Fjoh_0677 – Succinate dehydrogenase (Or fumarate reductase) cytochrome b subunit, b558 family, Flavobacterium johnsoniae [A5FM53]

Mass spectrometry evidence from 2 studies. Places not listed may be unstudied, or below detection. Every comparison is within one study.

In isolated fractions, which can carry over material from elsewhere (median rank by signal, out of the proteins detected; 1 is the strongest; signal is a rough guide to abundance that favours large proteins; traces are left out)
cultured cells, outer membrane [#130 of 1800 (1 study)]
cultured cells, membranes [#190 of 1800 (1 study)]
cultured cells, soluble fraction [#690 of 2400 (1 study)]